# Syntaxin-16 (Stx16), Mus musculus [Q8BVI5]

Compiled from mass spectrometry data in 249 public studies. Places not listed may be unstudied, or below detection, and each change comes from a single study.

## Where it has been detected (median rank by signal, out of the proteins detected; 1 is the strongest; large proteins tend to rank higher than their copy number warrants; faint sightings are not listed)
  C2C12 myotubes	no. 1100 of 5300 (2 studies, 500 to 1800)
  hypothalamus	no. 1400 of 6300 (5 studies, 340 to 3000)
  MIN6 cells	no. 2000 of 8300 (1 study)
  calvarial osteoblasts	no. 1500 of 4800 (1 study)
  corpus callosum	no. 1800 of 5100 (2 studies, 1100 to 2600)
  glomerulus	no. 2400 of 7400 (2 studies, 1700 to 3100)
  late 1-cell embryo	no. 2100 of 5200 (2 studies, 1800 to 2300)
  Neuro-2a cells	no. 2400 of 6900 (3 studies, 1800 to 2800)
  late 2-cell embryo	no. 2100 of 5200 (2 studies, 1900 to 2300)
  prefrontal cortex	no. 2300 of 6200 (3 studies, 2200 to 3300)
  thalamus	no. 2800 of 8800 (1 study)
  hepatocytes	no. 2200 of 5300 (2 studies, 920 to 3500)
  subcutaneous adipose tissue	no. 2900 of 8700 (1 study)
  hippocampal CA pyramidal cell layer	no. 1900 of 3800 (1 study)
  peritoneal macrophages	no. 2600 of 6800 (1 study)
  nucleus accumbens	no. 2300 of 5400 (1 study)
  pancreas	no. 2700 of 7400 (2 studies, 2600 to 2900)
  MII oocytes	no. 2300 of 5200 (2 studies, 2100 to 2500)
  brain	no. 2500 of 5800 (31 studies, middle half 2100 to 2800)
  dentate gyrus granule cell layer	no. 2100 of 3700 (1 study)
  submandibular gland	no. 2100 of 3900 (1 study)
  visceral adipose tissue	no. 3200 of 8700 (1 study)
  cerebral cortex	no. 2800 of 6600 (9 studies, middle half 1900 to 3200)
  lung	no. 2900 of 6600 (9 studies, middle half 2800 to 4300)
  brain endothelial cells	no. 2300 of 4300 (5 studies, 1600 to 4100)
  sublingual gland	no. 2200 of 3900 (1 study)
  cortex	no. 2400 of 4200 (1 study)
  spinal cord stem cell cultures	no. 3200 of 7700 (1 study)
  splenic red pulp macrophages	no. 2900 of 6400 (1 study)
  cerebellum	no. 3000 of 6500 (4 studies, 1700 to 3600)
  frontal cortex	no. 2400 of 4200 (1 study)
  hippocampal neurons	no. 3200 of 7300 (2 studies, 2400 to 4100)
  oocytes	no. 2600 of 4700 (2 studies, 2500 to 2700)
  hippocampus	no. 2700 of 5000 (25 studies, middle half 2200 to 3000)
  spleen	no. 3500 of 8200 (4 studies, 2200 to 5200)
  retina	no. 2700 of 4800 (7 studies, 1500 to 4100)
  striatum	no. 2900 of 5700 (5 studies, 2200 to 3100)
  hepatoma cells	no. 3600 of 8600 (1 study)
  cortical neurons (Mus musculus with West Nile virus)	no. 2700 of 4800 (1 study)
  gonadal white adipocytes	no. 3500 of 7600 (1 study)
  full-grown oocytes	no. 2300 of 3400 (1 study)
  liver-recruited macrophages	no. 2700 of 4600 (1 study)
  microglia	no. 3200 of 6100 (8 studies, middle half 2800 to 3500)
  immortalized bone marrow-derived macrophages	no. 3100 of 5700 (2 studies, 2200 to 4000)
  forebrain excitatory neurons	no. 2800 of 4700 (1 study)
  brown adipose tissue	no. 3200 of 6100 (3 studies, 3000 to 3400)
  BV-2 cells	no. 3700 of 8100 (1 study)
  muscle	no. 2500 of 3500 (1 study)
  epididymal white adipose tissue	no. 3400 of 6700 (2 studies, 3100 to 3700)
  sperm	no. 2700 of 4200 (1 study)
  cultured microglia	no. 3500 of 7000 (1 study)
  embryonic cerebral cortex	no. 3300 of 6200 (2 studies, 3100 to 3500)
  midbrain	no. 3000 of 5100 (1 study)
  pancreatic islets	no. 3600 of 7200 (4 studies, 1400 to 3700)
  macrophages	no. 3200 of 5500 (2 studies, 2900 to 3400)
  proximal colon	no. 3300 of 5900 (1 study)
  kidney	no. 3500 of 6600 (11 studies, middle half 3100 to 4500)
  heart	no. 3200 of 5100 (6 studies, 2500 to 4600)
  pancreatic cancer cells	no. 3700 of 7100 (1 study)
  spinal cord macrophages	no. 4100 of 8400 (1 study)
  bEnd.3 cells	no. 3200 of 5300 (2 studies, 3000 to 3500)
  skeletal muscle	no. 3600 of 6500 (3 studies, 2400 to 4000)
  fibroblasts	no. 4000 of 7900 (1 study)
  right atrium	no. 3400 of 5500 (2 studies, 3200 to 3500)
  mast cells	no. 3700 of 6600 (1 study)
  left atrium	no. 3300 of 5300 (2 studies, 3200 to 3500)
  embryonic stem cells	no. 3300 of 5300 (6 studies, 2300 to 5100)
  cortical neurons	no. 3700 of 6500 (4 studies, 2900 to 4700)
  colon epithelium (Mus musculus with Citrobacter rodentium)	no. 3700 of 6300 (1 study)
  distal colon	no. 3600 of 6000 (1 study)
  Hepa 1-6 cells	no. 3600 of 6100 (2 studies, 2600 to 4600)
  subcutaneous white adipose tissue	no. 3600 of 6100 (3 studies, 3600 to 4000)
  liver sinusoidal endothelial cells	no. 3800 of 6500 (1 study)
  gonadal adipose tissue	no. 3700 of 6400 (1 study)
  Th2 cells	no. 4000 of 7200 (1 study)
  primary neurons	no. 4500 of 9200 (1 study)
  RAW264.7 cells	no. 3700 of 6200 (1 study)
  diaphragm	no. 3700 of 6100 (1 study)
  primary myoblasts	no. 3700 of 6000 (1 study)
  colon	no. 4500 of 8800 (3 studies, 2800 to 5400)
  intestine	no. 4200 of 7800 (2 studies, 4100 to 4300)
  glomeruli	no. 4700 of 9700 (1 study)
  sciatic nerve	no. 3900 of 6700 (2 studies, 3600 to 4300)
  BMA3.1A7 cells	no. 3600 of 5500 (1 study)
  J774A.1 cells	no. 3700 of 5900 (1 study)
  ileum	no. 3800 of 6100 (1 study)
  colon epithelial cells	no. 4000 of 6800 (3 studies, 3200 to 4700)
  right ventricle	no. 3500 of 5100 (1 study)
  LM3 cells	no. 3700 of 5800 (1 study)
  pancreatic epithelial cells	no. 3600 of 5400 (1 study)
  liver	no. 4000 of 6400 (20 studies, middle half 2500 to 4500)
  dorsal root ganglion	no. 4500 of 7900 (3 studies, 3500 to 5000)
  B cells	no. 4200 of 7000 (2 studies, 4200 to 4300)
  podocytes	no. 4400 of 7400 (1 study)
  AML cells	no. 3900 of 5600 (1 study)
  pelvis	no. 4100 of 6100 (1 study)
  bone marrow-derived macrophages	no. 4100 of 6200 (5 studies, 2900 to 4800)
  lung fibroblasts	no. 4500 of 7100 (1 study)
  thymus	no. 4900 of 7900 (2 studies, 4700 to 5000)
  CD8+ T cells	no. 4700 of 7400 (2 studies, 4600 to 4800)
  intestinal epithelial cells	no. 4700 of 7300 (1 study)
  stomach	no. 4900 of 7700 (1 study)
  adipose tissue	no. 4500 of 6500 (1 study)
  hematopoietic progenitor cells	no. 4600 of 6600 (1 study)
  embryonic fibroblasts	no. 5300 of 8800 (3 studies, 5200 to 5300)
  B16-F10 cells	no. 4900 of 7400 (1 study)
  ML-1 cells	no. 4800 of 7100 (1 study)
  kidney glomerulus	no. 5400 of 8800 (1 study)
  forebrain	no. 5000 of 7600 (1 study)
  spermatogonia	no. 5000 of 7300 (1 study)
  jejunum	no. 5200 of 7600 (2 studies, 3700 to 6600)
  mammary xenograft tumor (Homo sapiens with Mus musculus)	no. 5400 of 8300 (1 study)
  T cells	no. 5200 of 7400 (1 study)
  ovary	no. 5500 of 7900 (1 study)
  testis	no. 6300 of 9600 (2 studies, 5500 to 7000)

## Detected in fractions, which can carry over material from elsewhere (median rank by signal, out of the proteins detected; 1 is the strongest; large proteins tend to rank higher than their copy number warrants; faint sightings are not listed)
  hippocampus, synaptosomes	no. 1200 of 5300 (2 studies, 680 to 1700)
  cortical neuron neurites, neurites	no. 1200 of 4500 (1 study)
  brain, membranes	no. 1200 of 4600 (1 study)
  cerebral cortex, synaptosomes	no. 1700 of 8100 (1 study)
  cerebral cortex, cytosol	no. 1700 of 8200 (1 study)
  brain and spinal cord, myelin	no. 1300 of 4400 (1 study)
  cortical neuron soma, soma	no. 1600 of 5800 (1 study)
  hippocampus, cytosol	no. 1900 of 7800 (1 study)
  striatum, synaptosomes	no. 2300 of 7800 (1 study)
  brain microvessels, microvascular fragments	no. 2500 of 9100 (1 study)

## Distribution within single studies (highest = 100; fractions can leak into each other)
  late 1-cell embryo 100, late 2-cell embryo 94, 4-cell embryo 87, MII oocytes 69, down to blastocyst 23
  brain 100, kidney 55, liver 41
  brain 100, subcutaneous white adipose tissue 46, gonadal adipose tissue 43, kidney 29, down to heart 17

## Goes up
  TLR9 ligand added vs none, in Rock1 knockout B cells stimulated with anti-IgM and anti-CD40, in splenic CD23+ B cells from mice, purified and stimulated in vitro: 1.4x (n=4)
  CYLD-deficient vs wild-type, day 3 of reprogramming, in mouse embryonic fibroblasts and early iPSC colonies during reprogramming with Yamanaka factors: 1.7x (n=3)
  day 4 neutrophils vs day 0 progenitors, control cells, in neutrophils differentiated from mouse Hoxb8 cells for 4 days vs mouse Hoxb8 cell-derived progenitors, before differentiation: 1.7x (n=3)
  E15.5 vs E14, in neocortex lysate of CD-1 mice: 1.9x (n=3)
  ERK inhibitor (24 h) vs DMSO, in primary myoblasts isolated from mouse gastrocnemius muscle and expanded in culture: 2x (n=3)
  IFN-γ activation vs resting, in phagosomes isolated from RAW264.7 mouse macrophages: 2.1x (n=3)

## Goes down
  8-cell embryo vs 4-cell embryo, in mouse oocytes and preimplantation embryos: 1.5x (n=3)
  activated vs naive, in primary B cells from mouse lymph nodes: 4.1x (n=3)
  LPS and IL-4 (24 h) vs naive, in CD19+ B cells sorted from lymph nodes of adult C57BL/6 mice: 1.9x (n=3)
  anti-CD40 + IL-4 (40 h) vs naive, in B cells purified from lymph nodes of adult C57BL/6 mice: 2.2x (n=3)
  anti-IgM (40 h) vs naive, in B cells purified from lymph nodes of adult C57BL/6 mice: 2.8x (n=3)
  anti-IgM + anti-CD40 (40 h) vs naive, in B cells purified from lymph nodes of adult C57BL/6 mice: 2.1x (n=3)
  anti-IgM + anti-CD40 + IL-4 (40 h) vs naive, in B cells purified from lymph nodes of adult C57BL/6 mice: 2.9x (n=3)
  anti-IgM + IL-4 (40 h) vs naive, in B cells purified from lymph nodes of adult C57BL/6 mice: 2.4x (n=3)
  sorafenib vs DMSO, in C2C12 mouse myotubes: 1.6x (n=3)
  epiblast-like cells (48 h differentiation) vs naive embryonic stem cells, both wild type, in epiblast-like cells differentiated for 48 h from mouse J1 embryonic stem cells vs naive mouse J1 embryonic stem cells cultured in 2i/LIF: 6.1x (n=3)
  LPS (24 h) vs untreated, in MARCKS knockout cells, in immortalized mouse macrophages with CRISPR MARCKS knockout: 2.4x (n=3)
  Apc/Smad4 intestinal cancer cachexia vs wild-type littermates, females, in liver of C57BL/6N-background mice: 1.4x (n=2)
  postnatal day 21 vs day 15, in oocytes isolated from mouse ovaries: 1.7x (n=6)
  24 h 2D culture of primary hepatocytes vs whole liver, in primary hepatocytes isolated from liver of adult male C57BL/6NTac mice and 2D-cultured vs liver of adult male C57BL/6NTac mice: 3.1x (n=8)

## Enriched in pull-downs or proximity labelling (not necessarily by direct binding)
  anti-IgLON5 antibody-induced IgLON5 cluster proximity labeling vs control IgG labeling, in primary hippocampal neurons from wild-type neonatal mice cultured to DIV12, biotinylated by antibody-guided proximity labeling: 2.4x (n=4)

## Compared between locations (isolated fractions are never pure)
  brain capillary fraction vs whole brain lysate, in Mus musculus: 1.6x lower (n=4)
  isolated brain endothelial cells vs full brain tissue, in Mus musculus: 1.7x lower (n=4)
  kidney vs brain, in Mus musculus: 1.4x lower (n=2)
  kidney vs brain, in Mus musculus: 1.8x lower (n=2)
  kidney vs liver, ZT4, in Mus musculus nuclear extract: 1.6x higher (n=3)
  left atrium vs left ventricle, in heart tissue of mice: 2x higher (n=3)
  liver vs brain, in Mus musculus: 2.5x lower (n=2)

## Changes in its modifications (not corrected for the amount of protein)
  S116 phosphorylation (Q8BVI5): insulin (100 nM, 10 min) vs no insulin, in dexamethasone-treated cells, in mouse 3T3-L1 adipocytes differentiated in culture: quantified only in dex insulin (n=4)
  S34 phosphorylation (Q8BVI5): dexamethasone vs untreated, both insulin-stimulated, in mouse 3T3-L1 adipocytes differentiated in culture: 5.2x lower (n=4)
  S35 phosphorylation (Q8BVI5): TrkC D240A;D242A knock-in vs wild type, in cortex of 4-6 week-old mice: 1.6x lower (n=4)
  S41 phosphorylation (Q8BVI5): dexamethasone vs untreated, both insulin-stimulated, in mouse 3T3-L1 adipocytes differentiated in culture: 2.4x higher (n=4)
  S41 phosphorylation (Q8BVI5): antimycin A vs untreated, both insulin-stimulated, in mouse 3T3-L1 adipocytes differentiated in culture: 4.8x higher (n=4)
  S41 phosphorylation (Q8BVI5): dexamethasone vs untreated, both unstimulated, in mouse 3T3-L1 adipocytes differentiated in culture: 11x higher (n=4)
  S41 phosphorylation (Q8BVI5): antimycin A vs untreated, both unstimulated, in mouse 3T3-L1 adipocytes differentiated in culture: 13x higher (n=4)